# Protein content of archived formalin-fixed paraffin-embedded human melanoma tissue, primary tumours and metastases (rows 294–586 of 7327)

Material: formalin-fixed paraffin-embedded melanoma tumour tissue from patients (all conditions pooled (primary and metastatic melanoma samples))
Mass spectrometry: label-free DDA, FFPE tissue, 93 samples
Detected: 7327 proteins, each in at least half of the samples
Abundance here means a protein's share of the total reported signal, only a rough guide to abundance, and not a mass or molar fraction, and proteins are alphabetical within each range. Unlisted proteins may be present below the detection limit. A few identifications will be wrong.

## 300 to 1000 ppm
AAR2 (Protein AAR2 homolog); AARS1 (Alanine--tRNA ligase, cytoplasmic); ACADVL (Very long-chain specific acyl-CoA dehydrogenase, mitochondrial); ACAT1 (Acetyl-CoA acetyltransferase, mitochondrial); ACO1 (Cytoplasmic aconitate hydratase); ACO2 (Aconitate hydratase, mitochondrial); ACSL1 (Long-chain-fatty-acid--CoA ligase 1); ACTR2 (Actin-related protein 2); ACTR3 (Actin-related protein 3); ADAR (Double-stranded RNA-specific adenosine deaminase); ADH5 (Alcohol dehydrogenase class-3); AHNAK2 (Protein AHNAK2); AK2 (Adenylate kinase 2, mitochondrial); ALDH1A1 (Aldehyde dehydrogenase 1A1); ALDH9A1 (4-trimethylaminobutyraldehyde dehydrogenase); ANPEP (Aminopeptidase N); ANXA4 (Annexin A4); AOC3 (Amine oxidase [copper-containing] 3); AP2A1 (AP-2 complex subunit alpha-1); AP2B1 (AP-2 complex subunit beta); APCS (Serum amyloid P-component).
APOA4 (Apolipoprotein A-IV); APOE (Apolipoprotein E); ARFGEF2 (Brefeldin A-inhibited guanine nucleotide-exchange protein 2); ARHGAP1 (Rho GTPase-activating protein 1); ARPC1B (Actin-related protein 2/3 complex subunit 1B); ARPC2 (Actin-related protein 2/3 complex subunit 2); ARPC4 (Actin-related protein 2/3 complex subunit 4); ATIC (Bifunctional purine biosynthesis protein ATIC); ATP2A2 (Sarcoplasmic/endoplasmic reticulum calcium ATPase 2); ATP6V1B2 (V-type proton ATPase subunit B, brain isoform); ATP6V1C1 (V-type proton ATPase subunit C 1); BAG6 (Large proline-rich protein BAG6); BLVRB (Flavin reductase (NADPH)); C4BPA (C4b-binding protein alpha chain); CA1 (Carbonic anhydrase 1); CAD (Multifunctional protein CAD); CALD1 (Caldesmon); CALR (Calreticulin); CAND1 (Cullin-associated NEDD8-dissociated protein 1); CAPG (Macrophage-capping protein); CAPN1 (Calpain-1 catalytic subunit).
CAPZA1 (F-actin-capping protein subunit alpha-1); CAPZB (F-actin-capping protein subunit beta); CAT (Catalase); CAVIN1 (Caveolae-associated protein 1); CCT2 (T-complex protein 1 subunit beta); CCT4 (T-complex protein 1 subunit delta); CCT7 (T-complex protein 1 subunit eta); CCT8 (T-complex protein 1 subunit theta); CDC42 (Cell division control protein 42 homolog); CFH (Complement factor H); CKAP4 (Cytoskeleton-associated protein 4); CKAP5 (Cytoskeleton-associated protein 5); CLIC1 (Chloride intracellular channel protein 1); CNDP2 (Cytosolic non-specific dipeptidase); CNN1 (Calponin-1); CNP (2',3'-cyclic-nucleotide 3'-phosphodiesterase); COPG1 (Coatomer subunit gamma-1); CORO1B (Coronin-1B); COTL1 (Coactosin-like protein); CP (Ceruloplasmin); CPA3 (Mast cell carboxypeptidase A).
CPNE1 (Copine-1); CREG1 (Protein CREG1); CRYAB (Alpha-crystallin B chain); CRYZ (Quinone oxidoreductase); CS (Citrate synthase, mitochondrial); CSPG4 (Chondroitin sulfate proteoglycan 4); CTSB (Cathepsin B); CTSG (Cathepsin G); DARS1 (Aspartate--tRNA ligase, cytoplasmic); DCTN1 (Dynactin subunit 1); DDB1 (DNA damage-binding protein 1); DDX1 (ATP-dependent RNA helicase DDX1); DDX39B (Spliceosome RNA helicase DDX39B); DDX5 (Probable ATP-dependent RNA helicase DDX5); DLD (Dihydrolipoyl dehydrogenase, mitochondrial); DPYSL3 (Dihydropyrimidinase-related protein 3); DSG1 (Desmoglein-1); ECH1 (Delta(3,5)-Delta(2,4)-dienoyl-CoA isomerase, mitochondrial); EEF1G (Elongation factor 1-gamma); EHD2 (EH domain-containing protein 2); EIF4A3 (Eukaryotic initiation factor 4A-III).
EPB41L2 (Band 4.1-like protein 2); EPHX1 (Epoxide hydrolase 1); EPRS1 (Bifunctional glutamate/proline--tRNA ligase); ESYT1 (Extended synaptotagmin-1); ESYT2 (Extended synaptotagmin-2); EVPL (Envoplakin); FABP4 (Fatty acid-binding protein, adipocyte); FABP5 (Fatty acid-binding protein 5); FKBP4 (Peptidyl-prolyl cis-trans isomerase FKBP4); FSCN1 (Fascin); FTL (Ferritin light chain); FUBP1 (Far upstream element-binding protein 1); G6PD (Glucose-6-phosphate 1-dehydrogenase); GARS1 (Glycine--tRNA ligase); GC (Vitamin D-binding protein); GLUD1 (Glutamate dehydrogenase 1, mitochondrial); GNAI2 (Guanine nucleotide-binding protein G(i) subunit alpha-2); GNB2 (Guanine nucleotide-binding protein G(I)/G(S)/G(T) subunit beta-2); GOT2 (Aspartate aminotransferase, mitochondrial); GPD1L (Glycerol-3-phosphate dehydrogenase 1-like protein); GPD2 (Glycerol-3-phosphate dehydrogenase, mitochondrial).
GPX7 (Glutathione peroxidase 7); GSTO1 (Glutathione S-transferase omega-1); GTF2I (General transcription factor II-I); H1-0 (Histone H1.0); H1-2 (Histone H1.2); H2AZ2 (Histone H2A.V); H3-7 (Histone H3-7); HARS1 (Histidine--tRNA ligase, cytoplasmic); HBD (Hemoglobin subunit delta); HLA-B (HLA class I histocompatibility antigen, B alpha chain); HNRNPA1 (Heterogeneous nuclear ribonucleoprotein A1); HNRNPD (Heterogeneous nuclear ribonucleoprotein D0); HNRNPH1 (Heterogeneous nuclear ribonucleoprotein H); HNRNPR (Heterogeneous nuclear ribonucleoprotein R); HNRNPUL2 (Heterogeneous nuclear ribonucleoprotein U-like protein 2); HSD17B10 (3-hydroxyacyl-CoA dehydrogenase type-2); HSPA4 (Heat shock 70 kDa protein 4); HUWE1 (E3 ubiquitin-protein ligase HUWE1); IARS2 (Isoleucine--tRNA ligase, mitochondrial); IDH1 (Isocitrate dehydrogenase [NADP] cytoplasmic); IFI16 (Gamma-interferon-inducible protein 16).
IL16 (Pro-interleukin-16); IQGAP2 (Ras GTPase-activating-like protein IQGAP2); ITGB2 (Integrin beta-2); ITIH1 (Inter-alpha-trypsin inhibitor heavy chain H1); ITIH2 (Inter-alpha-trypsin inhibitor heavy chain H2); KPNB1 (Importin subunit beta-1); KRT19 (Keratin, type I cytoskeletal 19); KRT75 (Keratin, type II cytoskeletal 75); KRT76 (Keratin, type II cytoskeletal 2 oral); KRT79 (Keratin, type II cytoskeletal 79); KTN1 (Kinectin); LAMB1 (Laminin subunit beta-1); LGALS1 (Galectin-1); LRP1 (Prolow-density lipoprotein receptor-related protein 1); LRRC47 (Leucine-rich repeat-containing protein 47); LRRC59 (Leucine-rich repeat-containing protein 59); LTA4H (Leukotriene A-4 hydrolase); MACROH2A1 (Core histone macro-H2A.1); MAPK8IP3 (C-Jun-amino-terminal kinase-interacting protein 3); MATR3 (Matrin-3); MDH1 (Malate dehydrogenase, cytoplasmic).
ME2 (NAD-dependent malic enzyme, mitochondrial); MYL6 (Myosin light polypeptide 6); MYO1D (Unconventional myosin-Id); MYO5A (Unconventional myosin-Va); MYOF (Myoferlin); NAGK (N-acetyl-D-glucosamine kinase); NAMPT (Nicotinamide phosphoribosyltransferase); NCKAP1 (Nck-associated protein 1); NDUFV2 (NADH dehydrogenase [ubiquinone] flavoprotein 2, mitochondrial); NIBAN2 (Protein Niban 2); NID1 (Nidogen-1); NNT (NAD(P) transhydrogenase, mitochondrial); NPEPPS (Puromycin-sensitive aminopeptidase); NSFL1C (NSFL1 cofactor p47); NUCB1 (Nucleobindin-1); NUP155 (Nuclear pore complex protein Nup155); NUP93 (Nuclear pore complex protein Nup93); OGDH (2-oxoglutarate dehydrogenase complex component E1); PA2G4 (Proliferation-associated protein 2G4); PABPC1 (Polyadenylate-binding protein 1); PARK7 (Parkinson disease protein 7).
PARP1 (Poly [ADP-ribose] polymerase 1); PCBP1 (Poly(rC)-binding protein 1); PDHA1 (Pyruvate dehydrogenase E1 component subunit alpha, somatic form, mitochondrial); PDIA4 (Protein disulfide-isomerase A4); PDIA6 (Protein disulfide-isomerase A6); PEBP1 (Phosphatidylethanolamine-binding protein 1); PFKL (ATP-dependent 6-phosphofructokinase, liver type); PGAM1 (Phosphoglycerate mutase 1); PGD (6-phosphogluconate dehydrogenase, decarboxylating); PGM2 (Phosphopentomutase); PHGDH (D-3-phosphoglycerate dehydrogenase); PHKA2 (Phosphorylase b kinase regulatory subunit alpha, liver isoform); PITRM1 (Presequence protease, mitochondrial); PKP1 (Plakophilin-1); PLG (Plasminogen); PLIN1 (Perilipin-1); POTEI (POTE ankyrin domain family member I); PPP1R7 (Protein phosphatase 1 regulatory subunit 7); PPP2R1A (Serine/threonine-protein phosphatase 2A 65 kDa regulatory subunit A alpha isoform); PRKCSH (Glucosidase 2 subunit beta); PSAT1 (Phosphoserine aminotransferase).
PSMA7 (Proteasome subunit alpha type-7); PSMC1 (26S proteasome regulatory subunit 4); PSMC2 (26S proteasome regulatory subunit 7); PSMD2 (26S proteasome non-ATPase regulatory subunit 2); PTBP1 (Polypyrimidine tract-binding protein 1); PTPRC (Receptor-type tyrosine-protein phosphatase C); PYGL (Glycogen phosphorylase, liver form); RAB7A (Ras-related protein Rab-7a); RAC2 (Ras-related C3 botulinum toxin substrate 2); RACK1 (Small ribosomal subunit protein RACK1); RANBP2 (E3 SUMO-protein ligase RanBP2); RARS1 (Arginine--tRNA ligase, cytoplasmic); RBMX (RNA-binding motif protein, X chromosome); RHOA (Transforming protein RhoA); RHPN2 (Rhophilin-2); RNH1 (Ribonuclease inhibitor); RPA1 (Replication protein A 70 kDa DNA-binding subunit); RPL13 (Large ribosomal subunit protein eL13); RPL18 (Large ribosomal subunit protein eL18); RPL21 (Large ribosomal subunit protein eL21); RPL23A (Large ribosomal subunit protein uL23).
RPL26 (Large ribosomal subunit protein uL24); RPL32 (Large ribosomal subunit protein eL32); RPL5 (Large ribosomal subunit protein uL18); RPL6 (Large ribosomal subunit protein eL6); RPL7 (Large ribosomal subunit protein uL30); RPL7A (Large ribosomal subunit protein eL8); RPL8 (Large ribosomal subunit protein uL2); RPLP0 (Large ribosomal subunit protein uL10); RPS10 (Small ribosomal subunit protein eS10); RPS11 (Small ribosomal subunit protein uS17); RPS13 (Small ribosomal subunit protein uS15); RPS15A (Small ribosomal subunit protein uS8); RPS16 (Small ribosomal subunit protein uS9); RPS19 (Small ribosomal subunit protein eS19); RPS25 (Small ribosomal subunit protein eS25); RPS5 (Small ribosomal subunit protein uS7); RPS6 (Small ribosomal subunit protein eS6); RPS7 (Small ribosomal subunit protein eS7); RPS9 (Small ribosomal subunit protein uS4); RPSA (Small ribosomal subunit protein uS2); S100A10 (Protein S100-A10).
S100A11 (Protein S100-A11); S100A4 (Protein S100-A4); SAE1 (SUMO-activating enzyme subunit 1); SAMHD1 (Deoxynucleoside triphosphate triphosphohydrolase SAMHD1); SARS1 (Serine--tRNA ligase, cytoplasmic); SBDS (Ribosome maturation protein SBDS); SDHA (Succinate dehydrogenase [ubiquinone] flavoprotein subunit, mitochondrial); SEC31A (Protein transport protein Sec31A); SELENBP1 (Methanethiol oxidase); SEPTIN11 (Septin-11); SEPTIN2 (Septin-2); SEPTIN9 (Septin-9); SERPINA3 (Alpha-1-antichymotrypsin); SERPINB1 (Leukocyte elastase inhibitor); SERPINC1 (Antithrombin-III); SERPINE2 (Glia-derived nexin); SERPINH1 (Serpin H1); SF3B1 (Splicing factor 3B subunit 1); SF3B2 (Splicing factor 3B subunit 2); SF3B3 (Splicing factor 3B subunit 3); SFN (14-3-3 protein sigma).
SKIC3 (Superkiller complex protein 3); SLC25A13 (Electrogenic aspartate/glutamate antiporter SLC25A13, mitochondrial); SLC25A24 (Mitochondrial adenyl nucleotide antiporter SLC25A24); SLC25A3 (Solute carrier family 25 member 3); SLC4A1 (Band 3 anion transport protein); SMC1A (Structural maintenance of chromosomes protein 1A); SMC3 (Structural maintenance of chromosomes protein 3); SNRNP200 (U5 small nuclear ribonucleoprotein 200 kDa helicase); SOD2 (Superoxide dismutase [Mn], mitochondrial); SPTBN2 (Spectrin beta chain, non-erythrocytic 2); STAT1 (Signal transducer and activator of transcription 1-alpha/beta); SUPT16H (FACT complex subunit SPT16); SYNE2 (Nesprin-2); TCOF1 (Treacle protein); TCP1 (T-complex protein 1 subunit alpha); THBS1 (Thrombospondin-1); TMEM41B (Transmembrane protein 41B); TNXB (Tenascin-X); TPM2 (Tropomyosin beta chain); TPM4 (Tropomyosin alpha-4 chain); TPP2 (Tripeptidyl-peptidase 2).
TPSAB1 (Tryptase alpha/beta-1); TRIM29 (Tripartite motif-containing protein 29); TXNDC5 (Thioredoxin domain-containing protein 5); UBR4 (E3 ubiquitin-protein ligase UBR4); UFM1 (Ubiquitin-fold modifier 1); UGP2 (UTP--glucose-1-phosphate uridylyltransferase); UQCRC1 (Cytochrome b-c1 complex subunit 1, mitochondrial); USP14 (Ubiquitin carboxyl-terminal hydrolase 14); USP7 (Ubiquitin carboxyl-terminal hydrolase 7); USP9X (Ubiquitin carboxyl-terminal hydrolase 9X); UTRN (Utrophin); VDAC1 (Non-selective voltage-gated ion channel VDAC1); VPS13C (Intermembrane lipid transfer protein VPS13C); VPS35 (Vacuolar protein sorting-associated protein 35); VTN (Vitronectin); VWF (von Willebrand factor); WARS1 (Tryptophan--tRNA ligase, cytoplasmic); YWHAB (14-3-3 protein beta/alpha); YWHAE (14-3-3 protein epsilon); ZC3HAV1 (Zinc finger CCCH-type antiviral protein 1).